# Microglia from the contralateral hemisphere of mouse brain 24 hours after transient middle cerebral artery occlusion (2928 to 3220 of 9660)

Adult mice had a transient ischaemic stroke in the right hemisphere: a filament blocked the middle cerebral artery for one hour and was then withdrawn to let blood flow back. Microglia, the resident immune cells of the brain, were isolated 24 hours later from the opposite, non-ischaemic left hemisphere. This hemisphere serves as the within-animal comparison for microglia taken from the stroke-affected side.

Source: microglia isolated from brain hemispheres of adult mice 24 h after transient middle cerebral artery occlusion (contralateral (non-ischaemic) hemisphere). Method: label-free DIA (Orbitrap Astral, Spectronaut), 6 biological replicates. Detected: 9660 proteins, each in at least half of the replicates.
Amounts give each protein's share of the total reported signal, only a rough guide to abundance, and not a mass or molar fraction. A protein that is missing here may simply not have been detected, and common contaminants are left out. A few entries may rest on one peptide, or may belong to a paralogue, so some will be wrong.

| rank | gene | protein id | description | abundance (ppm) | detected in |
| --- | --- | --- | --- | --- | --- |
| 2928 | Mpp1 | P70290 | 55 kDa erythrocyte membrane protein | 38 | 6/6 |
| 2929 | Pogz | Q8BZH4 | Pogo transposable element with ZNF domain | 38 | 6/6 |
| 2930 | Cpped1 | Q8BFS6 | Serine/threonine-protein phosphatase CPPED1 | 38 | 6/6 |
| 2931 | Pla2g4a | P47713 | Cytosolic phospholipase A2 | 38 | 6/6 |
| 2932 | Mt-Cyb | P00158 | Cytochrome b | 38 | 6/6 |
| 2933 | Sorbs3 | Q9R1Z8 | Vinexin | 38 | 6/6 |
| 2934 | Nt5c2 | Q3V1L4 | Cytosolic purine 5'-nucleotidase | 38 | 6/6 |
| 2935 | Cldn11 | Q60771 | Claudin-11 | 38 | 6/6 |
| 2936 | Maml1 | Q6T264 | Mastermind-like protein 1 | 38 | 5/6 |
| 2937 | Atxn10 | P28658 | Ataxin-10 | 38 | 6/6 |
| 2938 | Camp | P51437 | Cathelicidin antimicrobial peptide | 38 | 6/6 |
| 2939 | Psmb9 | P28076 | Proteasome subunit beta type-9 | 38 | 6/6 |
| 2940 | Atp13a3 | Q5XF89 | Polyamine-transporting ATPase 13A3 | 37 | 6/6 |
| 2941 | Slc1a3 | P56564 | Excitatory amino acid transporter 1 | 37 | 6/6 |
| 2942 | Klhl7 | Q8BUL5 | Kelch-like protein 7 | 37 | 6/6 |
| 2943 | Mrpl46 | Q9EQI8 | Large ribosomal subunit protein mL46 | 37 | 6/6 |
| 2944 | Nr2c2 | P49117 | Nuclear receptor subfamily 2 group C member 2 | 37 | 6/6 |
| 2945 | Eps8l2 | Q99K30 | Epidermal growth factor receptor kinase substrate 8-like protein 2 | 37 | 6/6 |
| 2946 | Rnf20 | Q5DTM8 | E3 ubiquitin-protein ligase BRE1A | 37 | 6/6 |
| 2947 | Actbl2 | Q8BFZ3 | Beta-actin-like protein 2 | 37 | 6/6 |
| 2948 | Ensa | P60840 | Alpha-endosulfine | 37 | 6/6 |
| 2949 | Arg1 | Q61176 | Arginase-1 | 37 | 6/6 |
| 2950 | Dcun1d1 | Q9QZ73 | DCN1-like protein 1 | 37 | 6/6 |
| 2951 | Nup58 | Q8R332 | Nucleoporin p58/p45 | 37 | 6/6 |
| 2952 | Eloa | Q8CB77 | Elongin-A | 37 | 6/6 |
| 2953 | Stk10 | O55098 | Serine/threonine-protein kinase 10 | 37 | 6/6 |
| 2954 | Ccm2 | Q8K2Y9 | Cerebral cavernous malformations protein 2 homolog | 37 | 6/6 |
| 2955 | Tax1bp1 | Q3UKC1 | Tax1-binding protein 1 homolog | 37 | 6/6 |
| 2956 | Steap1 | Q9CWR7 | STEAP1 protein | 37 | 6/6 |
| 2957 | Ss18l1 | Q8BW22 | Calcium-responsive transactivator | 37 | 6/6 |
| 2958 | P01634 | P01634 | Ig kappa chain V-V region MOPC 21 | 37 | 4/6 |
| 2959 | Vps41 | Q5KU39 | Vacuolar protein sorting-associated protein 41 homolog | 37 | 6/6 |
| 2960 | Rars1 | Q9D0I9 | Arginine--tRNA ligase, cytoplasmic | 37 | 6/6 |
| 2961 | Nlrp10 | Q8CCN1 | NACHT, LRR and PYD domains-containing protein 10 | 37 | 6/6 |
| 2962 | Ccdc97 | Q9DBT3 | Coiled-coil domain-containing protein 97 | 37 | 6/6 |
| 2963 | Rab31 | Q921E2 | Ras-related protein Rab-31 | 37 | 6/6 |
| 2964 | Mapre2 | Q8R001 | Microtubule-associated protein RP/EB family member 2 | 37 | 6/6 |
| 2965 | Epb41 | P48193 | Protein 4.1 | 37 | 6/6 |
| 2966 | Ankrd44 | B2RXR6 | Serine/threonine-protein phosphatase 6 regulatory ankyrin repeat subunit B | 37 | 6/6 |
| 2967 | Nfs1 | Q9Z1J3 | Cysteine desulfurase | 37 | 6/6 |
| 2968 | Pml | Q60953 | Protein PML | 37 | 6/6 |
| 2969 | Mark3 | Q03141 | MAP/microtubule affinity-regulating kinase 3 | 37 | 6/6 |
| 2970 | Sec23b | Q9D662 | Protein transport protein Sec23B | 37 | 6/6 |
| 2971 | Pam16 | Q9CQV1 | Mitochondrial import inner membrane translocase subunit TIM16 | 37 | 6/6 |
| 2972 | Cstf3 | Q99LI7 | Cleavage stimulation factor subunit 3 | 37 | 6/6 |
| 2973 | Lrrc57 | Q9D1G5 | Leucine-rich repeat-containing protein 57 | 37 | 6/6 |
| 2974 | Adss1 | P28650 | Adenylosuccinate synthetase isozyme 1 | 37 | 6/6 |
| 2975 | Metap2 | O08663 | Methionine aminopeptidase 2 | 37 | 6/6 |
| 2976 | Snx15 | Q91WE1 | Sorting nexin-15 | 37 | 6/6 |
| 2977 | Znf48 | Q3US17 | Zinc finger protein 48 | 37 | 6/6 |
| 2978 | Pcnt | P48725 | Pericentrin | 37 | 6/6 |
| 2979 | Gyg1 | Q9R062 | Glycogenin-1 | 37 | 6/6 |
| 2980 | Chdh | Q8BJ64 | Choline dehydrogenase, mitochondrial | 37 | 6/6 |
| 2981 | P2rx4 | Q9JJX6 | P2X purinoceptor 4 | 37 | 6/6 |
| 2982 | Map3k5 | O35099 | Mitogen-activated protein kinase kinase kinase 5 | 37 | 6/6 |
| 2983 | Cox17 | P56394 | Cytochrome c oxidase copper chaperone | 37 | 6/6 |
| 2984 | Sort1 | Q6PHU5 | Sortilin | 37 | 6/6 |
| 2985 | Arhgef1 | Q61210 | Rho guanine nucleotide exchange factor 1 | 37 | 6/6 |
| 2986 | S100a4 | P07091 | Protein S100-A4 | 37 | 6/6 |
| 2987 | Rassf2 | Q8BMS9 | Ras association domain-containing protein 2 | 36 | 6/6 |
| 2988 | Agrn | A2ASQ1 | Agrin | 36 | 6/6 |
| 2989 | Acat2 | Q8CAY6 | Acetyl-CoA acetyltransferase, cytosolic | 36 | 6/6 |
| 2990 | Dtd1 | Q9DD18 | D-aminoacyl-tRNA deacylase 1 | 36 | 6/6 |
| 2991 | Plekha1 | Q8BUL6 | Pleckstrin homology domain-containing family A member 1 | 36 | 6/6 |
| 2992 | Mepce | Q8K3A9 | 7SK snRNA methylphosphate capping enzyme | 36 | 6/6 |
| 2993 | Spryd4 | Q91WK1 | SPRY domain-containing protein 4 | 36 | 6/6 |
| 2994 | Terf2 | O35144 | Telomeric repeat-binding factor 2 | 36 | 6/6 |
| 2995 | Pm20d2 | A3KG59 | Xaa-Arg dipeptidase | 36 | 6/6 |
| 2996 | Cfl2 | P45591 | Cofilin-2 | 36 | 6/6 |
| 2997 | Ift140 | E9PY46 | Intraflagellar transport protein 140 homolog | 36 | 6/6 |
| 2998 | Tyw1 | Q8BJM7 | S-adenosyl-L-methionine-dependent tRNA 4-demethylwyosine synthase TYW1 | 36 | 6/6 |
| 2999 | Fyb1 | O35601 | FYN-binding protein 1 | 36 | 6/6 |
| 3000 | Nrxn3 | Q6P9K9 | Neurexin-3 | 36 | 6/6 |
| 3001 | Ppp1r12c | Q3UMT1 | Protein phosphatase 1 regulatory subunit 12C | 36 | 6/6 |
| 3002 | Clu | Q06890 | Clusterin | 36 | 6/6 |
| 3003 | Arl2 | Q9D0J4 | ADP-ribosylation factor-like protein 2 | 36 | 6/6 |
| 3004 | Pctp | P53808 | Phosphatidylcholine transfer protein | 36 | 6/6 |
| 3005 | Dmtn | Q9WV69 | Dematin | 36 | 6/6 |
| 3006 | Scamp4 | Q9JKV5 | Secretory carrier-associated membrane protein 4 | 36 | 6/6 |
| 3007 | Lrrfip1 | Q3UZ39 | Leucine-rich repeat flightless-interacting protein 1 | 36 | 6/6 |
| 3008 | Itga7 | Q61738 | Integrin alpha-7 | 36 | 6/6 |
| 3009 | Cbl | P22682 | E3 ubiquitin-protein ligase CBL | 36 | 6/6 |
| 3010 | Prkar1b | P12849 | cAMP-dependent protein kinase type I-beta regulatory subunit | 36 | 6/6 |
| 3011 | Lgals3bp | Q07797 | Galectin-3-binding protein | 36 | 6/6 |
| 3012 | Bag5 | Q8CI32 | BAG family molecular chaperone regulator 5 | 36 | 6/6 |
| 3013 | Gbp2 | Q9Z0E6 | Guanylate-binding protein 2 | 36 | 6/6 |
| 3014 | Srcin1 | Q9QWI6 | SRC kinase signaling inhibitor 1 | 36 | 6/6 |
| 3015 | Pgam5 | Q8BX10 | Serine/threonine-protein phosphatase PGAM5, mitochondrial | 36 | 6/6 |
| 3016 | Srprb | P47758 | Signal recognition particle receptor subunit beta | 36 | 6/6 |
| 3017 | Suox | Q8R086 | Sulfite oxidase, mitochondrial | 36 | 6/6 |
| 3018 | Rpl35 | Q6ZWV7 | Large ribosomal subunit protein uL29 | 36 | 6/6 |
| 3019 | Casp1 | P29452 | Caspase-1 | 36 | 6/6 |
| 3020 | Cdc16 | Q8R349 | Cell division cycle protein 16 homolog | 36 | 6/6 |
| 3021 | Pcbd2 | Q9CZL5 | Pterin-4-alpha-carbinolamine dehydratase 2 | 36 | 6/6 |
| 3022 | Exoc1 | Q8R3S6 | Exocyst complex component 1 | 36 | 6/6 |
| 3023 | Nqo1 | Q64669 | NAD(P)H dehydrogenase [quinone] 1 | 36 | 6/6 |
| 3024 | Syne1 | Q6ZWR6 | Nesprin-1 | 36 | 6/6 |
| 3025 | Mindy1 | Q76LS9 | Ubiquitin carboxyl-terminal hydrolase MINDY-1 | 36 | 6/6 |
| 3026 | Mff | Q6PCP5 | Mitochondrial fission factor | 36 | 6/6 |
| 3027 | Naa10 | Q9QY36 | N-alpha-acetyltransferase 10 | 36 | 6/6 |
| 3028 | Znf668 | Q8K2R5 | Zinc finger protein 668 | 36 | 6/6 |
| 3029 | Epn1 | Q80VP1 | Epsin-1 | 36 | 6/6 |
| 3030 | Timm8b | P62077 | Mitochondrial import inner membrane translocase subunit Tim8 B | 36 | 6/6 |
| 3031 | Emilin2 | Q8K482 | EMILIN-2 | 36 | 5/6 |
| 3032 | Lactb | Q9EP89 | Serine beta-lactamase-like protein LACTB, mitochondrial | 36 | 6/6 |
| 3033 | Acsl6 | Q91WC3 | Long-chain-fatty-acid--CoA ligase 6 | 36 | 6/6 |
| 3034 | Ghitm | Q91VC9 | Growth hormone-inducible transmembrane protein | 36 | 6/6 |
| 3035 | Ppil2 | Q9D787 | RING-type E3 ubiquitin-protein ligase PPIL2 | 36 | 6/6 |
| 3036 | Ogfr | Q99PG2 | Opioid growth factor receptor | 35 | 6/6 |
| 3037 | Ddx39a | Q8VDW0 | ATP-dependent RNA helicase DDX39A | 35 | 6/6 |
| 3038 | Pum1 | Q80U78 | Pumilio homolog 1 | 35 | 6/6 |
| 3039 | Gabpb1 | Q00420 | GA-binding protein subunit beta-1 | 35 | 6/6 |
| 3040 | Gtf2b | P62915 | Transcription initiation factor IIB | 35 | 6/6 |
| 3041 | Pitrm1 | Q8K411 | Presequence protease, mitochondrial | 35 | 6/6 |
| 3042 | Tlcd1 | Q99JT6 | TLC domain-containing protein 1 | 35 | 6/6 |
| 3043 | Pou2f1 | P25425 | POU domain, class 2, transcription factor 1 | 35 | 6/6 |
| 3044 | Cmtr1 | Q9DBC3 | Cap-specific mRNA (nucleoside-2'-O-)-methyltransferase 1 | 35 | 6/6 |
| 3045 | Nub1 | P54729 | NEDD8 ultimate buster 1 | 35 | 6/6 |
| 3046 | Ndufs8 | Q8K3J1 | NADH dehydrogenase [ubiquinone] iron-sulfur protein 8, mitochondrial | 35 | 6/6 |
| 3047 | Cul1 | Q9WTX6 | Cullin-1 | 35 | 6/6 |
| 3048 | Card9 | A2AIV8 | Caspase recruitment domain-containing protein 9 | 35 | 6/6 |
| 3049 | Adap2 | Q8R2V5 | Arf-GAP with dual PH domain-containing protein 2 | 35 | 6/6 |
| 3050 | Cpsf3 | Q9QXK7 | Cleavage and polyadenylation specificity factor subunit 3 | 35 | 6/6 |
| 3051 | Rasal3 | Q8C2K5 | RAS protein activator like-3 | 35 | 6/6 |
| 3052 | Dlgap4 | B1AZP2 | Disks large-associated protein 4 | 35 | 6/6 |
| 3053 | Brd2 | Q7JJ13 | Bromodomain-containing protein 2 | 35 | 6/6 |
| 3054 | Ampd2 | Q9DBT5 | AMP deaminase 2 | 35 | 6/6 |
| 3055 | Rufy1 | Q8BIJ7 | RUN and FYVE domain-containing protein 1 | 35 | 6/6 |
| 3056 | Inpp5a | Q7TNC9 | Inositol polyphosphate-5-phosphatase A | 35 | 6/6 |
| 3057 | Mtco1 | P00397 | Cytochrome c oxidase subunit 1 | 35 | 6/6 |
| 3058 | Ltc4s | Q60860 | Leukotriene C4 synthase | 35 | 6/6 |
| 3059 | Znf638 | Q61464 | Zinc finger protein 638 | 35 | 6/6 |
| 3060 | Znf185 | Q62394 | Zinc finger protein 185 | 35 | 6/6 |
| 3061 | Ggt1 | Q60928 | Glutathione hydrolase 1 proenzyme | 35 | 6/6 |
| 3062 | Chkb | O55229 | Choline/ethanolamine kinase | 35 | 6/6 |
| 3063 | Ccs | Q9WU84 | Copper chaperone for superoxide dismutase | 35 | 6/6 |
| 3064 | Tbc1d2b | Q3U0J8 | TBC1 domain family member 2B | 35 | 6/6 |
| 3065 | Tollip | Q9QZ06 | Toll-interacting protein | 35 | 6/6 |
| 3066 | Col3a1 | P08121 | Collagen alpha-1(III) chain | 35 | 6/6 |
| 3067 | Uba5 | Q8VE47 | Ubiquitin-like modifier-activating enzyme 5 | 35 | 6/6 |
| 3068 | Ccdc89 | Q9DA73 | Coiled-coil domain-containing protein 89 | 35 | 4/6 |
| 3069 | Cav2 | Q9WVC3 | Caveolin-2 | 35 | 6/6 |
| 3070 | Gatad2a | Q8CHY6 | Transcriptional repressor p66 alpha | 35 | 6/6 |
| 3071 | Nsun4 | Q9CZ57 | 5-cytosine rRNA methyltransferase NSUN4 | 35 | 6/6 |
| 3072 | Wnk4 | Q80UE6 | Serine/threonine-protein kinase WNK4 | 35 | 5/6 |
| 3073 | Ipo4 | Q8VI75 | Importin-4 | 35 | 6/6 |
| 3074 | Etnk1 | Q9D4V0 | Ethanolamine kinase 1 | 35 | 6/6 |
| 3075 | Ubac2 | Q8R1K1 | Ubiquitin-associated domain-containing protein 2 | 35 | 6/6 |
| 3076 | Swsap1 | Q8VCI7 | ATPase SWSAP1 | 35 | 6/6 |
| 3077 | Ppard | P35396 | Peroxisome proliferator-activated receptor delta | 35 | 6/6 |
| 3078 | Chchd4 | Q8VEA4 | Mitochondrial intermembrane space import and assembly protein 40 | 35 | 6/6 |
| 3079 | Stat5b | P42232 | Signal transducer and activator of transcription 5B | 35 | 6/6 |
| 3080 | Nol7 | Q9D7Z3 | U3 small nucleolar RNA-associated protein NOL7 | 35 | 6/6 |
| 3081 | Khdrbs3 | Q9R226 | KH domain-containing, RNA-binding, signal transduction-associated protein 3 | 35 | 6/6 |
| 3082 | Nt5c | Q9JM14 | 5'(3')-deoxyribonucleotidase, cytosolic type | 35 | 6/6 |
| 3083 | Uvrag | Q8K245 | UV radiation resistance-associated protein | 35 | 6/6 |
| 3084 | Slc30a1 | Q60738 | Proton-coupled zinc antiporter SLC30A1 | 35 | 6/6 |
| 3085 | Mrpl44 | Q9CY73 | Large ribosomal subunit protein mL44 | 35 | 6/6 |
| 3086 | Rbm10 | Q99KG3 | RNA-binding protein 10 | 35 | 6/6 |
| 3087 | Mrpl40 | Q9Z2Q5 | Large ribosomal subunit protein mL40 | 35 | 6/6 |
| 3088 | Usp8 | Q80U87 | Ubiquitin carboxyl-terminal hydrolase 8 | 35 | 6/6 |
| 3089 | Dhrs7b | Q99J47 | Dehydrogenase/reductase SDR family member 7B | 35 | 6/6 |
| 3090 | Scrn3 | Q3TMH2 | Secernin-3 | 34 | 6/6 |
| 3091 | Agpat3 | Q9D517 | 1-acyl-sn-glycerol-3-phosphate acyltransferase gamma | 34 | 6/6 |
| 3092 | Hhatl | Q9D1G3 | Protein-cysteine N-palmitoyltransferase HHAT-like protein | 34 | 6/6 |
| 3093 | Acot7 | Q91V12 | Cytosolic acyl coenzyme A thioester hydrolase | 34 | 6/6 |
| 3094 | Bmal1 | Q9WTL8 | Basic helix-loop-helix ARNT-like protein 1 | 34 | 6/6 |
| 3095 | Tor1a | Q9ER39 | Torsin-1A | 34 | 6/6 |
| 3096 | Mylk | Q6PDN3 | Myosin light chain kinase, smooth muscle | 34 | 6/6 |
| 3097 | Tmem65 | Q4VAE3 | Transmembrane protein 65 | 34 | 6/6 |
| 3098 | Exoc7 | O35250 | Exocyst complex component 7 | 34 | 6/6 |
| 3099 | Bzw2 | Q91VK1 | eIF5-mimic protein 1 | 34 | 6/6 |
| 3100 | Tdrkh | Q80VL1 | Tudor and KH domain-containing protein | 34 | 6/6 |
| 3101 | Gbe1 | Q9D6Y9 | 1,4-alpha-glucan-branching enzyme | 34 | 6/6 |
| 3102 | Ssbp3 | Q9D032 | Single-stranded DNA-binding protein 3 | 34 | 6/6 |
| 3103 | Nck1 | Q99M51 | SH2/SH3 adapter protein Nck1 | 34 | 6/6 |
| 3104 | Camk2a | P11798 | Calcium/calmodulin-dependent protein kinase type II subunit alpha | 34 | 6/6 |
| 3105 | Tbc1d17 | Q8BYH7 | TBC1 domain family member 17 | 34 | 6/6 |
| 3106 | Enpp4 | Q8BTJ4 | Bis(5'-adenosyl)-triphosphatase enpp4 | 34 | 6/6 |
| 3107 | Mmgt1 | Q8K273 | ER membrane protein complex subunit 5 | 34 | 6/6 |
| 3108 | Cdh9 | P70407 | Cadherin-9 | 34 | 6/6 |
| 3109 | Cwc27 | Q3TKY6 | Spliceosome-associated protein CWC27 homolog | 34 | 6/6 |
| 3110 | Ttc1 | Q91Z38 | Tetratricopeptide repeat protein 1 | 34 | 6/6 |
| 3111 | Synm | Q70IV5 | Synemin | 34 | 6/6 |
| 3112 | Slc25a24 | Q8BMD8 | Mitochondrial adenyl nucleotide antiporter SLC25A24 | 34 | 6/6 |
| 3113 | Pten | O08586 | Phosphatidylinositol 3,4,5-trisphosphate 3-phosphatase and dual-specificity protein phosphatase PTEN | 34 | 6/6 |
| 3114 | Rad50 | P70388 | DNA repair protein RAD50 | 34 | 6/6 |
| 3115 | Spen | Q62504 | Msx2-interacting protein | 34 | 6/6 |
| 3116 | Fam50a | Q9WV03 | Protein FAM50A | 34 | 6/6 |
| 3117 | Eogt | Q8BYW9 | EGF domain-specific O-linked N-acetylglucosamine transferase | 34 | 6/6 |
| 3118 | Fahd2a | Q3TC72 | Oxaloacetate tautomerase Fahd2a, mitochondrial | 34 | 6/6 |
| 3119 | Cul3 | Q9JLV5 | Cullin-3 | 34 | 6/6 |
| 3120 | Cdk10 | Q3UMM4 | Cyclin-dependent kinase 10 | 34 | 6/6 |
| 3121 | Daglb | Q91WC9 | Diacylglycerol lipase-beta | 34 | 6/6 |
| 3122 | Cep57 | Q8CEE0 | Centrosomal protein of 57 kDa | 34 | 6/6 |
| 3123 | Arl1 | P61211 | ADP-ribosylation factor-like protein 1 | 34 | 6/6 |
| 3124 | Sdr39u1 | Q5M8N4 | Epimerase family protein SDR39U1 | 34 | 6/6 |
| 3125 | Cd244 | Q07763 | Natural killer cell receptor 2B4 | 34 | 6/6 |
| 3126 | Rhot1 | Q8BG51 | Mitochondrial Rho GTPase 1 | 34 | 6/6 |
| 3127 | Cryzl2 | Q3UNZ8 | Quinone oxidoreductase-like protein 2 | 34 | 6/6 |
| 3128 | Ptgr1 | Q91YR9 | Prostaglandin reductase 1 | 34 | 6/6 |
| 3129 | Smpd4 | Q6ZPR5 | Sphingomyelin phosphodiesterase 4 | 34 | 6/6 |
| 3130 | Bach1 | P97302 | Transcription regulator protein BACH1 | 34 | 6/6 |
| 3131 | Copg2 | Q9QXK3 | Coatomer subunit gamma-2 | 34 | 6/6 |
| 3132 | Gpalpp1 | Q69ZC8 | GPALPP motifs-containing protein 1 | 34 | 6/6 |
| 3133 | Wdr37 | Q8CBE3 | WD repeat-containing protein 37 | 34 | 6/6 |
| 3134 | Ctps1 | P70698 | CTP synthase 1 | 34 | 6/6 |
| 3135 | Zbtb8os | Q505B7 | Protein archease | 34 | 6/6 |
| 3136 | Bod1l | E9Q6J5 | Biorientation of chromosomes in cell division protein 1-like 1 | 34 | 6/6 |
| 3137 | Cyth2 | P63034 | Cytohesin-2 | 34 | 6/6 |
| 3138 | Wnk3 | Q80XP9 | Serine/threonine-protein kinase WNK3 | 34 | 5/6 |
| 3139 | Golt1b | Q9CR60 | Vesicle transport protein GOT1B | 34 | 6/6 |
| 3140 | Arhgef2 | Q60875 | Rho guanine nucleotide exchange factor 2 | 34 | 6/6 |
| 3141 | Tp53rkb | Q99PW4 | EKC/KEOPS complex subunit Tp53rkb | 34 | 6/6 |
| 3142 | Ciapin1 | Q8WTY4 | Anamorsin | 34 | 6/6 |
| 3143 | Hscb | Q8K3A0 | Iron-sulfur cluster co-chaperone protein HscB | 34 | 6/6 |
| 3144 | Otulinl | Q3TVP5 | Inactive ubiquitin thioesterase OTULINL | 34 | 6/6 |
| 3145 | Sash3 | Q8K352 | SAM and SH3 domain-containing protein 3 | 34 | 6/6 |
| 3146 | Heatr5b | Q8C547 | HEAT repeat-containing protein 5B | 34 | 6/6 |
| 3147 | Sbf1 | Q6ZPE2 | Myotubularin-related protein 5 | 34 | 6/6 |
| 3148 | Rere | Q80TZ9 | Arginine-glutamic acid dipeptide repeats protein | 34 | 6/6 |
| 3149 | Tm7sf3 | Q9CRG1 | Transmembrane 7 superfamily member 3 | 34 | 6/6 |
| 3150 | Cyth1 | Q9QX11 | Cytohesin-1 | 34 | 6/6 |
| 3151 | Erbin | Q80TH2 | Erbin | 34 | 6/6 |
| 3152 | Lclat1 | Q3UN02 | Lysocardiolipin acyltransferase 1 | 34 | 6/6 |
| 3153 | Il1rap | Q61730 | Interleukin-1 receptor accessory protein | 34 | 6/6 |
| 3154 | Oard1 | Q8R5F3 | ADP-ribose glycohydrolase OARD1 | 33 | 6/6 |
| 3155 | Slc6a6 | O35316 | Sodium- and chloride-dependent taurine transporter | 33 | 6/6 |
| 3156 | Pold1 | P52431 | DNA polymerase delta catalytic subunit | 33 | 6/6 |
| 3157 | Kif1c | O35071 | Kinesin-like protein KIF1C | 33 | 6/6 |
| 3158 | Rpl24 | Q8BP67 | Large ribosomal subunit protein eL24 | 33 | 6/6 |
| 3159 | Cuta | Q9CQ89 | Protein CutA | 33 | 6/6 |
| 3160 | Acot9 | Q9R0X4 | Acyl-coenzyme A thioesterase 9, mitochondrial | 33 | 6/6 |
| 3161 | Qrsl1 | Q9CZN8 | Glutamyl-tRNA(Gln) amidotransferase subunit A, mitochondrial | 33 | 6/6 |
| 3162 | Tbc1d15 | Q9CXF4 | TBC1 domain family member 15 | 33 | 6/6 |
| 3163 | Paox | Q8C0L6 | Peroxisomal N(1)-acetyl-spermine/spermidine oxidase | 33 | 6/6 |
| 3164 | Mtch1 | Q791T5 | Mitochondrial carrier homolog 1 | 33 | 6/6 |
| 3165 | Naa50 | Q6PGB6 | N-alpha-acetyltransferase 50 | 33 | 6/6 |
| 3166 | Akr1e2 | Q9DCT1 | 1,5-anhydro-D-fructose reductase | 33 | 6/6 |
| 3167 | Pin1 | Q9QUR7 | Peptidyl-prolyl cis-trans isomerase NIMA-interacting 1 | 33 | 6/6 |
| 3168 | Mical1 | Q8VDP3 | [F-actin]-monooxygenase MICAL1 | 33 | 6/6 |
| 3169 | Dock9 | Q8BIK4 | Dedicator of cytokinesis protein 9 | 33 | 6/6 |
| 3170 | Scamp3 | O35609 | Secretory carrier-associated membrane protein 3 | 33 | 6/6 |
| 3171 | Thoc5 | Q8BKT7 | THO complex subunit 5 homolog | 33 | 6/6 |
| 3172 | Man2a1 | P27046 | Alpha-mannosidase 2 | 33 | 6/6 |
| 3173 | Ublcp1 | Q8BGR9 | Ubiquitin-like domain-containing CTD phosphatase 1 | 33 | 6/6 |
| 3174 | Ppme1 | Q8BVQ5 | Protein phosphatase methylesterase 1 | 33 | 6/6 |
| 3175 | Dctn4 | Q8CBY8 | Dynactin subunit 4 | 33 | 6/6 |
| 3176 | Tmem63a | Q91YT8 | Mechanosensitive cation channel TMEM63A | 33 | 6/6 |
| 3177 | Nhsl2 | B1AXH1 | NHS-like protein 2 | 33 | 6/6 |
| 3178 | Slc2a5 | Q9WV38 | Solute carrier family 2, facilitated glucose transporter member 5 | 33 | 6/6 |
| 3179 | Arhgap27 | A2AB59 | Rho GTPase-activating protein 27 | 33 | 6/6 |
| 3180 | Tifab | Q8JZM6 | TRAF-interacting protein with FHA domain-containing protein B | 33 | 6/6 |
| 3181 | Ppp1r14b | Q62084 | Protein phosphatase 1 regulatory subunit 14B | 33 | 6/6 |
| 3182 | Idua | P48441 | Alpha-L-iduronidase | 33 | 6/6 |
| 3183 | Washc5 | Q8C2E7 | WASH complex subunit 5 | 33 | 6/6 |
| 3184 | Rbm26 | Q6NZN0 | RNA-binding protein 26 | 33 | 6/6 |
| 3185 | Ogfod3 | Q9D136 | 2-oxoglutarate and iron-dependent oxygenase domain-containing protein 3 | 33 | 6/6 |
| 3186 | Txnrd2 | Q9JLT4 | Thioredoxin reductase 2, mitochondrial | 33 | 6/6 |
| 3187 | Fkbp8 | O35465 | Peptidyl-prolyl cis-trans isomerase FKBP8 | 33 | 6/6 |
| 3188 | Dlg1 | Q811D0 | Disks large homolog 1 | 33 | 6/6 |
| 3189 | Ppp1r11 | Q8K1L5 | E3 ubiquitin-protein ligase PPP1R11 | 33 | 6/6 |
| 3190 | Trmt61a | Q80XC2 | tRNA (adenine(58)-N(1))-methyltransferase catalytic subunit TRMT61A | 33 | 6/6 |
| 3191 | Cbr4 | Q91VT4 | 3-oxoacyl-[acyl-carrier-protein] reductase | 33 | 6/6 |
| 3192 | Micos13 | Q8R404 | MICOS complex subunit MIC13 | 33 | 6/6 |
| 3193 | Cyp2a12 | P56593 | Cytochrome P450 2A12 | 33 | 5/6 |
| 3194 | Pdia5 | Q921X9 | Protein disulfide-isomerase A5 | 33 | 6/6 |
| 3195 | Trim21 | Q62191 | E3 ubiquitin-protein ligase TRIM21 | 33 | 6/6 |
| 3196 | Mad1l1 | Q9WTX8 | Mitotic spindle assembly checkpoint protein MAD1 | 33 | 6/6 |
| 3197 | Lage3 | Q9CR70 | EKC/KEOPS complex subunit Lage3 | 33 | 6/6 |
| 3198 | Abcd1 | P48410 | ATP-binding cassette sub-family D member 1 | 33 | 6/6 |
| 3199 | Znf532 | Q6NXK2 | Zinc finger protein 532 | 33 | 6/6 |
| 3200 | Plcg1 | Q62077 | 1-phosphatidylinositol 4,5-bisphosphate phosphodiesterase gamma-1 | 33 | 6/6 |
| 3201 | Ubl5 | Q9EPV8 | Ubiquitin-like protein 5 | 33 | 6/6 |
| 3202 | Tmcc3 | Q8R310 | Transmembrane and coiled-coil domain protein 3 | 33 | 6/6 |
| 3203 | Synj1 | Q8CHC4 | Synaptojanin-1 | 33 | 6/6 |
| 3204 | Tmem167b | Q80X45 | Protein kish-B | 33 | 6/6 |
| 3205 | Sumf2 | Q8BPG6 | Inactive C-alpha-formylglycine-generating enzyme 2 | 33 | 6/6 |
| 3206 | Mt3 | P28184 | Metallothionein-3 | 33 | 6/6 |
| 3207 | Vps33a | Q9D2N9 | Vacuolar protein sorting-associated protein 33A | 33 | 6/6 |
| 3208 | Abcb7 | Q61102 | Iron-sulfur clusters transporter ABCB7, mitochondrial | 33 | 6/6 |
| 3209 | Pcbp3 | P57722 | Poly(rC)-binding protein 3 | 33 | 6/6 |
| 3210 | Celf1 | P28659 | CUGBP Elav-like family member 1 | 33 | 6/6 |
| 3211 | Sec23ip | Q6NZC7 | SEC23-interacting protein | 33 | 6/6 |
| 3212 | Rbbp5 | Q8BX09 | Retinoblastoma-binding protein 5 | 33 | 6/6 |
| 3213 | Mcur1 | Q9CXD6 | Mitochondrial calcium uniporter regulator 1 | 33 | 6/6 |
| 3214 | Atxn2 | O70305 | Ataxin-2 | 33 | 6/6 |
| 3215 | Trappc4 | Q9ES56 | Trafficking protein particle complex subunit 4 | 33 | 6/6 |
| 3216 | Crot | Q9DC50 | Peroxisomal carnitine O-octanoyltransferase | 33 | 6/6 |
| 3217 | Inppl1 | Q6P549 | Phosphatidylinositol 3,4,5-trisphosphate 5-phosphatase 2 | 33 | 6/6 |
| 3218 | IntS13 | Q8QZV7 | Integrator complex subunit 13 | 33 | 6/6 |
| 3219 | Vipas39 | Q8BGQ1 | Spermatogenesis-defective protein 39 homolog | 33 | 6/6 |
| 3220 | Fuca1 | Q99LJ1 | Tissue alpha-L-fucosidase | 33 | 6/6 |